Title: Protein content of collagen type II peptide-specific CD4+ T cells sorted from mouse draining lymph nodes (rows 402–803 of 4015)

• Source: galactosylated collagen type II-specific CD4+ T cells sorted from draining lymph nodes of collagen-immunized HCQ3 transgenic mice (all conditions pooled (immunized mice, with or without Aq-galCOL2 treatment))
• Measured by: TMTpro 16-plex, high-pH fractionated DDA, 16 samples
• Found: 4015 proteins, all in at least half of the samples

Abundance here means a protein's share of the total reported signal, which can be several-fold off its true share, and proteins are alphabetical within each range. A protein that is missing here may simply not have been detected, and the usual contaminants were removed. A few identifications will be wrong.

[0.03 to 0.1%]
gene,accession,name
Aars1,Q8BGQ7,"Alanine--tRNA ligase, cytoplasmic"
Acads,Q07417,"Short-chain specific acyl-CoA dehydrogenase, mitochondrial"
Acadvl,P50544,"Very long-chain specific acyl-CoA dehydrogenase, mitochondrial"
Ago2,Q8CJG0,Protein argonaute-2
Ahsa1,Q8BK64,Activator of 90 kDa heat shock protein ATPase homolog 1
Aldh18a1,Q9Z110,Delta-1-pyrroline-5-carboxylate synthase
Aldh4a1,Q8CHT0,"Delta-1-pyrroline-5-carboxylate dehydrogenase, mitochondrial"
Ap2a1,P17426,AP-2 complex subunit alpha-1
Aprt,P08030,Adenine phosphoribosyltransferase
Arhgdia,Q99PT1,Rho GDP-dissociation inhibitor 1
Arpc3,Q9JM76,Actin-related protein 2/3 complex subunit 3
Arpc5,Q9CPW4,Actin-related protein 2/3 complex subunit 5
Atp2a2,O55143,Sarcoplasmic/endoplasmic reticulum calcium ATPase 2
Atp5pd,Q9DCX2,"ATP synthase peripheral stalk subunit d, mitochondrial"
Bclaf1,F8WI22,BCL2-associated transcription factor 1
Bzw2,Q91VK1,eIF5-mimic protein 1
Cacybp,Q9CXW3,Calcyclin-binding protein
Calm3/Calm2/Calm1,P0DP28,Calmodulin-3
Ccar1,Q8CH18,Cell division cycle and apoptosis regulator protein 1
Cd3e,P22646,T-cell surface glycoprotein CD3 epsilon chain
Cdc37,Q61081,Hsp90 co-chaperone Cdc37
Celf2,Q9Z0H4,CUGBP Elav-like family member 2
Cndp2,Q9D1A2,Cytosolic non-specific dipeptidase
Copb2,O55029,Coatomer subunit beta'
Coro1c,Q9WUM4,Coronin-1C
Csk,P41241,Tyrosine-protein kinase CSK
Csrp1,P97315,Cysteine and glycine-rich protein 1
Dbnl,Q62418,Drebrin-like protein
Ddx1,Q91VR5,ATP-dependent RNA helicase DDX1
Ddx3x/D1Pas1,Q62167,ATP-dependent RNA helicase DDX3X
Dek,Q7TNV0,Protein DEK
Dhrs1,Q99L04,Dehydrogenase/reductase SDR family member 1
Dnaja1,P63037,DnaJ homolog subfamily A member 1
Dnaja2,Q9QYJ0,DnaJ homolog subfamily A member 2
Dnm2,P39054,Dynamin-2
Edc4,Q3UJB9,Enhancer of mRNA-decapping protein 4
Eef1d,A0A0R4J1L2,Elongation factor 1-delta
Eef1g,Q9D8N0,Elongation factor 1-gamma
Efhd2,Q9D8Y0,EF-hand domain-containing protein D2
Eif1ax,Q8BMJ3,"Eukaryotic translation initiation factor 1A, X-chromosomal"
Eif2s1,Q6ZWX6,Eukaryotic translation initiation factor 2 subunit 1
Eif3b,Q8JZQ9,Eukaryotic translation initiation factor 3 subunit B
Eif4b,Q8BGD9,Eukaryotic translation initiation factor 4B
Eif5a,P63242,Eukaryotic translation initiation factor 5A-1
Erap1,Q9EQH2,Endoplasmic reticulum aminopeptidase 1
Erh,P84089,Enhancer of rudimentary homolog
Esd,Q9R0P3,S-formylglutathione hydrolase
Etfb,Q9DCW4,Electron transfer flavoprotein subunit beta
Evl,P70429,Ena/VASP-like protein
Fabp5,Q05816,Fatty acid-binding protein 5
Farsb,Q9WUA2,Phenylalanine--tRNA ligase beta subunit
Fermt3,Q8K1B8,Fermitin family homolog 3
Fkbp4,P30416,Peptidyl-prolyl cis-trans isomerase FKBP4
Fkbp5,Q64378,Peptidyl-prolyl cis-trans isomerase FKBP5
Fnbp1,Q80TY0,Formin-binding protein 1
Ftsj3,Q9DBE9,pre-rRNA 2'-O-ribose RNA methyltransferase FTSJ3
Fubp1,Q91WJ8,Far upstream element-binding protein 1
Galk2,Q68FH4,N-acetylgalactosamine kinase
Ganab,Q8BHN3,Neutral alpha-glucosidase AB
Glo1,Q9CPU0,Lactoylglutathione lyase
Gm6793,B2RXM2,Heterogeneous nuclear ribonucleoprotein A3
Gmps,Q3THK7,GMP synthase [glutamine-hydrolyzing]
Gnai2,P08752,Guanine nucleotide-binding protein G(i) subunit alpha-2
Gpd2,Q64521,"Glycerol-3-phosphate dehydrogenase, mitochondrial"
Grb2,Q60631,Growth factor receptor-bound protein 2
Gsdma/Gsdma2,Q9EST1,Gasdermin-A
Gsn,P13020,Gelsolin
Gsr,P47791,"Glutathione reductase, mitochondrial"
Gtf2i,Q9ESZ8,General transcription factor II-I
H2-K1,P03991,"H-2 class I histocompatibility antigen, K-W28 alpha chain"
H2ax,P27661,Histone H2AX
Hadh,Q61425,"Hydroxyacyl-coenzyme A dehydrogenase, mitochondrial"
Hdac1,O09106,Histone deacetylase 1
Hist2h2aa1/H2ac20,Q6GSS7,Histone H2A type 2-A
Hnrnpr,Q8VHM5,Heterogeneous nuclear ribonucleoprotein Q
Hnrnpul1,Q8VDM6,Heterogeneous nuclear ribonucleoprotein U-like protein 1
Hsd11b1,P50172,11-beta-hydroxysteroid dehydrogenase 1
Hyou1,Q9JKR6,Hypoxia up-regulated protein 1
Iars1,Q8BU30,"Isoleucine--tRNA ligase, cytoplasmic"
Idh3g,P70404,"Isocitrate dehydrogenase [NAD] subunit gamma 1, mitochondrial"
Ifi47,Q61635,GTP-binding protein
Ilf3,Q9Z1X4,Interleukin enhancer-binding factor 3
Inpp5d,Q9ES52,"Phosphatidylinositol 3,4,5-trisphosphate 5-phosphatase 1"
Lap3,Q9CPY7,Cytosol aminopeptidase
Lnpep,Q8C129,Leucyl-cystinyl aminopeptidase
Lrrfip1,Q3UZ39,Leucine-rich repeat flightless-interacting protein 1
Luc7l2,Q7TNC4,Putative RNA-binding protein Luc7-like 2
Luc7l3,Q5SUF2,Luc7-like protein 3
Macf1,F7ACR9,Actin cross-linking family 7
Map4,P27546,Microtubule-associated protein 4
Mbnl1,Q9JKP5,Muscleblind-like protein 1
Mcm2,P97310,DNA replication licensing factor MCM2
Mcm5,P49718,DNA replication licensing factor MCM5
Me2,Q99KE1,"NAD-dependent malic enzyme, mitochondrial"
Mlec,Q6ZQI3,Malectin
Mndal,D0QMC3,Myeloid cell nuclear differentiation antigen-like protein
Mtrex,Q9CZU3,Exosome RNA helicase MTR4
Myl6,Q60605,Myosin light polypeptide 6
Naa15,Q80UM3,"N-alpha-acetyltransferase 15, NatA auxiliary subunit"
Ndufb10,Q9DCS9,NADH dehydrogenase [ubiquinone] 1 beta subcomplex subunit 10
Nop58,Q6DFW4,Nucleolar protein 58
Npepps,Q11011,Puromycin-sensitive aminopeptidase
Nup133,Q8R0G9,Nuclear pore complex protein Nup133
Nup93,Q8BJ71,Nuclear pore complex protein Nup93
Ola1,Q9CZ30,Obg-like ATPase 1
Ostf1,Q62422,Osteoclast-stimulating factor 1
Pfkp,Q9WUA3,"ATP-dependent 6-phosphofructokinase, platelet type"
Phb1,P67778,Prohibitin 1
Phf5a,P83870,PHD finger-like domain-containing protein 5A
Pitrm1,Q8K411,"Presequence protease, mitochondrial"
Polr2b,Q8CFI7,DNA-directed RNA polymerase II subunit RPB2
Ppp1r18,Q8BQ30,Phostensin
Ppp2r2a,Q6P1F6,Serine/threonine-protein phosphatase 2A 55 kDa regulatory subunit B alpha isoform
Ppp6c,Q9CQR6,Serine/threonine-protein phosphatase 6 catalytic subunit
Prkcb,P68404,Protein kinase C beta type
Prmt1,Q9JIF0,Protein arginine N-methyltransferase 1
Prpf40a,Q9R1C7,Pre-mRNA-processing factor 40 homolog A
Prpf6,Q91YR7,Pre-mRNA-processing factor 6
Psma1,Q9R1P4,Proteasome subunit alpha type-1
Psma2,P49722,Proteasome subunit alpha type-2
Psma5,Q9Z2U1,Proteasome subunit alpha type-5
Psmb1,O09061,Proteasome subunit beta type-1
Psmb3,Q9R1P1,Proteasome subunit beta type-3
Psmc5,P62196,26S proteasome regulatory subunit 8
Psmd11,Q8BG32,26S proteasome non-ATPase regulatory subunit 11
Psmd12,Q9D8W5,26S proteasome non-ATPase regulatory subunit 12
Psme2,G3X9V0,Proteasome activator complex subunit 2
Ptpa,P58389,Serine/threonine-protein phosphatase 2A activator
Ptpn11,P35235,Tyrosine-protein phosphatase non-receptor type 11
Puf60,Q3UEB3,Poly(U)-binding-splicing factor PUF60
Pura,P42669,Transcriptional activator protein Pur-alpha
Pygb,Q8CI94,"Glycogen phosphorylase, brain form"
Rab1a,P62821,Ras-related protein Rab-1A
Rab8a,P55258,Ras-related protein Rab-8A
Rad21,Q61550,Double-strand-break repair protein rad21 homolog
Ranbp1,P34022,Ran-specific GTPase-activating protein
Rangap1,P46061,Ran GTPase-activating protein 1
Raver1,Q9CW46,Ribonucleoprotein PTB-binding 1
Rbbp7,Q60973,Histone-binding protein RBBP7
Rbm3,O89086,RNA-binding protein 3
Rbm39,Q8VH51,RNA-binding protein 39
Rnf130/Rnf150,Q8VEM1,E3 ubiquitin-protein ligase RNF130
Rnf213,E9Q555,E3 ubiquitin-protein ligase RNF213
Rnh1,Q91VI7,Ribonuclease inhibitor
Rpa1,Q8VEE4,Replication protein A 70 kDa DNA-binding subunit
Rpl17,Q9CPR4,Large ribosomal subunit protein uL22
Rpl21,O09167,Large ribosomal subunit protein eL21
Rpl23,P62830,Large ribosomal subunit protein uL14
Rpl23a,P62751,Large ribosomal subunit protein uL23
Rpl27,P61358,Large ribosomal subunit protein eL27
Rpl31,P62900,Large ribosomal subunit protein eL31
Rpl7a,P12970,Large ribosomal subunit protein eL8
Rplp0,P14869,Large ribosomal subunit protein uL10
Rps14,P62264,Small ribosomal subunit protein uS11
Rps6ka4,Q9Z2B9,Ribosomal protein S6 kinase alpha-4
Rpsa,P14206,Small ribosomal subunit protein uS2
Rrbp1,Q99PL5,Ribosome-binding protein 1
Rtcb,Q99LF4,RNA-splicing ligase RtcB homolog
Ruvbl1,P60122,RuvB-like 1
Sacm1l,Q9EP69,Phosphatidylinositol-3-phosphatase SAC1
Safb,D3YXK2,Scaffold attachment factor B1
Sarnp,Q9D1J3,SAP domain-containing ribonucleoprotein
Sdhb,Q9CQA3,"Succinate dehydrogenase [ubiquinone] iron-sulfur subunit, mitochondrial"
Septin1,P42209,Septin-1
Septin6,Q9R1T4,Septin-6
Serbp1,Q9CY58,SERPINE1 mRNA-binding protein 1
Sh3bgrl3,Q91VW3,SH3 domain-binding glutamic acid-rich-like protein 3
Shmt2,Q9CZN7,"Serine hydroxymethyltransferase, mitochondrial"
Slc25a4,P48962,ADP/ATP translocase 1
Sms,P97355,Spermine synthase
Snrnp70,Q62376,U1 small nuclear ribonucleoprotein 70 kDa
Snrpa,Q62189,U1 small nuclear ribonucleoprotein A
Snrpb/Snrpn,P27048,Small nuclear ribonucleoprotein-associated protein B
Snrpd2,P62317,Small nuclear ribonucleoprotein Sm D2
Sod2,P09671,"Superoxide dismutase [Mn], mitochondrial"
Son,Q9QX47,Protein SON
Srrm2,Q8BTI8,Serine/arginine repetitive matrix protein 2
Srsf5,O35326,Serine/arginine-rich splicing factor 5
St13,Q99L47,Hsc70-interacting protein
Stat1,P42225,Signal transducer and activator of transcription 1
Stat5a,P42230,Signal transducer and activator of transcription 5A
Sucla2,Q9Z2I9,"Succinate--CoA ligase [ADP-forming] subunit beta, mitochondrial"
Suclg1,Q9WUM5,"Succinate--CoA ligase [ADP/GDP-forming] subunit alpha, mitochondrial"
Sun2,Q8BJS4,SUN domain-containing protein 2
Supt5h,O55201,Transcription elongation factor SPT5
Sympk,Q80X82,Symplekin
Tap1,P21958,Antigen peptide transporter 1
Tap2,P36371,Antigen peptide transporter 2
Tapbp,Q9R233,Tapasin
Tcerg1,Q8CGF7,Transcription elongation regulator 1
Tcp1,P11983,T-complex protein 1 subunit alpha
Thop1,Q8C1A5,Thimet oligopeptidase
Thumpd1,Q99J36,THUMP domain-containing protein 1
Thy1,P01831,Thy-1 membrane glycoprotein
Tmed2,Q9R0Q3,Transmembrane emp24 domain-containing protein 2
Tomm70,Q9CZW5,Mitochondrial import receptor subunit TOM70
Tpp2,Q64514,Tripeptidyl-peptidase 2
Twf2,Q9Z0P5,Twinfilin-2
U2surp,Q6NV83,U2 snRNP-associated SURP motif-containing protein
Uba2,Q9Z1F9,SUMO-activating enzyme subunit 2
Ube2v1,Q9CZY3,Ubiquitin-conjugating enzyme E2 variant 1
Uqcrb,Q9D855,Cytochrome b-c1 complex subunit 7
Uqcrc2,Q9DB77,"Cytochrome b-c1 complex subunit 2, mitochondrial"
Usp5,P56399,Ubiquitin carboxyl-terminal hydrolase 5
Usp7,Q6A4J8,Ubiquitin carboxyl-terminal hydrolase 7
Wdr82,Q8BFQ4,WD repeat-containing protein 82
Wipf1,Q8K1I7,WAS/WASL-interacting protein family member 1
Ywhae,P62259,14-3-3 protein epsilon
Ywhag,P61982,14-3-3 protein gamma

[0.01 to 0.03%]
symbol,accession,name
Acad9,Q8JZN5,"Complex I assembly factor ACAD9, mitochondrial"
Acadm,P45952,"Medium-chain specific acyl-CoA dehydrogenase, mitochondrial"
Aco1,P28271,Cytoplasmic aconitate hydratase
Adk,P55264,Adenosine kinase
Adss2,P46664,Adenylosuccinate synthetase isozyme 2
Agfg1,Q8K2K6,Arf-GAP domain and FG repeat-containing protein 1
Akap13,E9Q394,A-kinase anchor protein 13
Ankrd44,B2RXR6,Serine/threonine-protein phosphatase 6 regulatory ankyrin repeat subunit B
Anp32b,Q9EST5,Acidic leucine-rich nuclear phosphoprotein 32 family member B
Anp32e,P97822,Acidic leucine-rich nuclear phosphoprotein 32 family member E
Arhgef6,Q8K4I3,Rho guanine nucleotide exchange factor 6
Arpc4,P59999,Actin-related protein 2/3 complex subunit 4
Atp2a3,Q64518,Sarcoplasmic/endoplasmic reticulum calcium ATPase 3
Atp5pb,Q9CQQ7,"ATP synthase peripheral stalk subunit b, mitochondrial"
Atp5po,Q9DB20,"ATP synthase peripheral stalk subunit OSCP, mitochondrial"
Atrx,Q61687,Transcriptional regulator ATRX
B2m,P01887,Beta-2-microglobulin
Bdh1,Q80XN0,"D-beta-hydroxybutyrate dehydrogenase, mitochondrial"
Bzw1,Q9CQC6,eIF5-mimic protein 2
Cad,B2RQC6,Multifunctional protein CAD
Camk4,P08414,Calcium/calmodulin-dependent protein kinase type IV
Caprin1,Q60865,Caprin-1
Casp8,O89110,Caspase-8
Cbr1,P48758,Carbonyl reductase [NADPH] 1
Cdc42,P60766,Cell division control protein 42 homolog
Cdc5l,Q6A068,Cell division cycle 5-like protein
Ckap5,A2AGT5,Cytoskeleton-associated protein 5
Cmas,Q99KK2,N-acylneuraminate cytidylyltransferase
Copb1,Q9JIF7,Coatomer subunit beta
Coro1b,Q9WUM3,Coronin-1B
Cpsf6,Q6NVF9,Cleavage and polyadenylation specificity factor subunit 6
Ctcf,Q61164,Transcriptional repressor CTCF
Ctsb,P10605,Cathepsin B
Ctss,O70370,Cathepsin S
Cutc,Q9D8X1,Copper homeostasis protein cutC homolog
Cyb5r3,Q9DCN2,NADH-cytochrome b5 reductase 3
Cyfip2,Q5SQX6,Cytoplasmic FMR1-interacting protein 2
Cyrib,Q921M7,CYFIP-related Rac1 interactor B
Dbi,P31786,Acyl-CoA-binding protein
Dcps,Q9DAR7,m7GpppX diphosphatase
Dctn1,O08788,Dynactin subunit 1
Ddost,O54734,Dolichyl-diphosphooligosaccharide--protein glycosyltransferase 48 kDa subunit
Ddx17,Q501J6,Probable ATP-dependent RNA helicase DDX17
Ddx19a,Q61655,ATP-dependent RNA helicase DDX19A
Ddx23,D3Z0M9,Probable ATP-dependent RNA helicase DDX23
Dis3l2,Q8CI75,DIS3-like exonuclease 2
Dkc1,Q9ESX5,H/ACA ribonucleoprotein complex subunit DKC1
Dnajb1,Q9QYJ3,DnaJ homolog subfamily B member 1
Dnajc8,Q6NZB0,DnaJ homolog subfamily C member 8
Dnajc9,Q91WN1,DnaJ homolog subfamily C member 9
Dnmt1,P13864,DNA (cytosine-5)-methyltransferase 1
Dock11,A2AF47,Dedicator of cytokinesis protein 11
Eif2s2,Q99L45,Eukaryotic translation initiation factor 2 subunit 2
Etfdh,Q921G7,"Electron transfer flavoprotein-ubiquinone oxidoreductase, mitochondrial"
Exosc10,P56960,Exosome complex component 10
Fkbp1a,P26883,Peptidyl-prolyl cis-trans isomerase FKBP1A
Flnb,Q80X90,Filamin-B
Gars1,Q9CZD3,Glycine--tRNA ligase
Gbp2,Q9Z0E6,Guanylate-binding protein 2
Gfpt1,P47856,Glutamine--fructose-6-phosphate aminotransferase [isomerizing] 1
Gimap7,Q8R379,"GTPase, IMAP family member 7"
Glod4,Q9CPV4,Glyoxalase domain-containing protein 4
Glrx3,Q9CQM9,Glutaredoxin-3
Gls,D3Z7P3,"Glutaminase kidney isoform, mitochondrial"
Gltp,Q9JL62,Glycolipid transfer protein
Gmfg,Q9ERL7,Glia maturation factor gamma
Gnb2,P62880,Guanine nucleotide-binding protein G(I)/G(S)/G(T) subunit beta-2
Got1,P05201,"Aspartate aminotransferase, cytoplasmic"
Gtpbp4,Q99ME9,GTP-binding protein 4
H1-0,P10922,Histone H1.0
Hacd3,Q8K2C9,Very-long-chain (3R)-3-hydroxyacyl-CoA dehydratase 3
Hexb,P20060,Beta-hexosaminidase subunit beta
Hnrnpdl,D3YTQ3,Heterogeneous nuclear ribonucleoprotein D-like
Hnrnpll,Q921F4,Heterogeneous nuclear ribonucleoprotein L-like
Hprt1,P00493,Hypoxanthine-guanine phosphoribosyltransferase
Hsd17b4,P51660,Peroxisomal multifunctional enzyme type 2
Hsph1,Q61699,Heat shock protein 105 kDa
Ide,Q9JHR7,Insulin-degrading enzyme
Ik,Q9Z1M8,Protein Red
Ikzf1,Q03267,DNA-binding protein Ikaros
Impa1,O55023,Inositol monophosphatase 1
Kbtbd11,Q8BNW9,Kelch repeat and BTB domain-containing protein 11
Kcnab2,P62482,Voltage-gated potassium channel subunit beta-2
Lgals1,P16045,Galectin-1
Lrrc59,Q922Q8,Leucine-rich repeat-containing protein 59
Map2k1,P31938,Dual specificity mitogen-activated protein kinase kinase 1
Mat2a,Q3THS6,S-adenosylmethionine synthase isoform type-2
Mcm7,Q61881,DNA replication licensing factor MCM7
Mki67,E9PVX6,Proliferation marker protein Ki-67
Mogs,Q80UM7,Mannosyl-oligosaccharide glucosidase
Mri1,Q9CQT1,Methylthioribose-1-phosphate isomerase
Msh6,P54276,DNA mismatch repair protein Msh6
Mtap,Q9CQ65,S-methyl-5'-thioadenosine phosphorylase
Mtarc2,Q922Q1,Mitochondrial amidoxime reducing component 2
Myo18a,Q9JMH9,Unconventional myosin-XVIIIa
Nampt,Q99KQ4,Nicotinamide phosphoribosyltransferase
Nckap1l,Q8K1X4,Nck-associated protein 1-like
Nmral1,Q8K2T1,NmrA-like family domain-containing protein 1
Nolc1,E9Q5C9,Nucleolar and coiled-body phosphoprotein 1
Nt5c,Q9JM14,"5'(3')-deoxyribonucleotidase, cytosolic type"
Nup155,Q99P88,Nuclear pore complex protein Nup155
Nup205,B9EJ54,Nucleoporin 205
Nup98,Q6PFD9,Nuclear pore complex protein Nup98-Nup96
Oxct1,Q9D0K2,"Succinyl-CoA:3-ketoacid coenzyme A transferase 1, mitochondrial"
Pabpn1,Q8CCS6,Polyadenylate-binding protein 2
Pafah1b1,P63005,Platelet-activating factor acetylhydrolase IB subunit beta
Pak2,Q8CIN4,Serine/threonine-protein kinase PAK 2
Parp3,Q3ULW8,Protein mono-ADP-ribosyltransferase PARP3
Pdhb,Q9D051,"Pyruvate dehydrogenase E1 component subunit beta, mitochondrial"
Pdia6,Q922R8,Protein disulfide-isomerase A6
Pdlim1,O70400,PDZ and LIM domain protein 1
Pds5a,Q6A026,Sister chromatid cohesion protein PDS5 homolog A
Pitpna,P53810,Phosphatidylinositol transfer protein alpha isoform
Pml,Q60953,Protein PML
Pnn,O35691,Pinin
Pnp,P23492,Purine nucleoside phosphorylase
Ppid,Q9CR16,Peptidyl-prolyl cis-trans isomerase D
Ppp1ca,P62137,Serine/threonine-protein phosphatase PP1-alpha catalytic subunit
Prdx3,P20108,"Thioredoxin-dependent peroxide reductase, mitochondrial"
Prdx6,O08709,Peroxiredoxin-6
Prkar1a,Q9DBC7,cAMP-dependent protein kinase type I-alpha regulatory subunit
Prps1,Q9D7G0,Ribose-phosphate pyrophosphokinase 1
Psat1,Q99K85,Phosphoserine aminotransferase
Psmb7,P70195,Proteasome subunit beta type-7
Psmc2,P46471,26S proteasome regulatory subunit 7
Psmc3,O88685,26S proteasome regulatory subunit 6A
Psmc4,P54775,26S proteasome regulatory subunit 6B
Psmc6,P62334,26S proteasome regulatory subunit 10B
Psmd13,Q9WVJ2,26S proteasome non-ATPase regulatory subunit 13
Psmd2,Q8VDM4,26S proteasome non-ATPase regulatory subunit 2
Psmd8,Q9CX56,26S proteasome non-ATPase regulatory subunit 8
Pspc1,Q8R326,Paraspeckle component 1
Ptges3,Q9R0Q7,Prostaglandin E synthase 3
Ptk2b,Q9QVP9,Protein-tyrosine kinase 2-beta
Purb,O35295,Transcriptional regulator protein Pur-beta
Qars1,Q8BML9,Glutamine--tRNA ligase
Rab11b/Rab11a,P46638,Ras-related protein Rab-11B
Rab7a,P51150,Ras-related protein Rab-7a
Rac1/Rac3,P63001,Ras-related C3 botulinum toxin substrate 1
Rae1,Q8C570,mRNA export factor
Rassf2,Q8BMS9,Ras association domain-containing protein 2
Rbm25,B2RY56,RNA-binding protein 25
Rhog,P84096,Rho-related GTP-binding protein RhoG
Rpa2,Q62193,Replication protein A 32 kDa subunit
Rpl35,Q6ZWV7,Large ribosomal subunit protein uL29
Rpl37,Q9D823,Large ribosomal subunit protein eL37
Rps11,P62281,Small ribosomal subunit protein uS17
Rps12,P63323,Small ribosomal subunit protein eS12
Rps15a,P62245,Small ribosomal subunit protein uS8
Rps24,P62849,Small ribosomal subunit protein eS24
Rps25,P62852,Small ribosomal subunit protein eS25
Rps27,Q6ZWU9,Small ribosomal subunit protein eS27
Rps28,P62858,Small ribosomal subunit protein eS28
Rsl1d1,Q8BVY0,Ribosomal L1 domain-containing protein 1
Sap18,O55128,Histone deacetylase complex subunit SAP18
Sart3,Q9JLI8,"Spliceosome associated factor 3, U4/U6 recycling protein"
Sf1,Q64213,Splicing factor 1
Sf3a1,Q8K4Z5,Splicing factor 3A subunit 1
Shmt1,P50431,"Serine hydroxymethyltransferase, cytosolic"
Slfn1,Q9Z0I7,Schlafen family member 1
Smarca4,Q3TKT4,SWI/SNF-related matrix-associated actin-dependent regulator of chromatin subfamily A member 4
Smarcc1,P97496,SWI/SNF complex subunit SMARCC1
Smu1,Q3UKJ7,WD40 repeat-containing protein SMU1
Snrpg,P62309,Small nuclear ribonucleoprotein G
Sp110,Q8BVK9,Sp110 nuclear body protein
Srsf2,Q62093,Serine/arginine-rich splicing factor 2
Srsf7,Q8BL97,Serine/arginine-rich splicing factor 7
Supt6h,Q62383,Transcription elongation factor SPT6
Tagln2,Q9WVA4,Transgelin-2
Tars1,Q9D0R2,"Threonine--tRNA ligase 1, cytoplasmic"
Tbca,P48428,Tubulin-specific chaperone A
Tes,P47226,Testin
Tfam,P40630,"Transcription factor A, mitochondrial"
Thoc2,B1AZI6,THO complex subunit 2
Tmed10,Q9D1D4,Transmembrane emp24 domain-containing protein 10
Tnpo1,Q8BFY9,Transportin-1
Tpt1,P63028,Translationally-controlled tumor protein
Trbc1,P01852,T-cell receptor beta-1 chain C region
Trrap,Q80YV3,Transformation/transcription domain-associated protein
Ttc38,A3KMP2,Tetratricopeptide repeat protein 38
U2af1,Q9D883,Splicing factor U2AF 35 kDa subunit
Ube2n,P61089,Ubiquitin-conjugating enzyme E2 N
Umps,P13439,Uridine 5'-monophosphate synthase
Uqcrfs1,Q9CR68,"Cytochrome b-c1 complex subunit Rieske, mitochondrial"
Usp9x,P70398,Ubiquitin carboxyl-terminal hydrolase 9X
Vars1,Q9Z1Q9,Valine--tRNA ligase
Vav1,P27870,Proto-oncogene vav
Vdac3,Q60931,Non-selective voltage-gated ion channel VDAC3
Vrk1,Q80X41,Serine/threonine-protein kinase VRK1
Xpnpep1,Q6P1B1,Xaa-Pro aminopeptidase 1
Xrcc6,P23475,X-ray repair cross-complementing protein 6
Zc3hav1,Q3UPF5,Zinc finger CCCH-type antiviral protein 1
Znf22,Q9ERU3,Zinc finger protein 22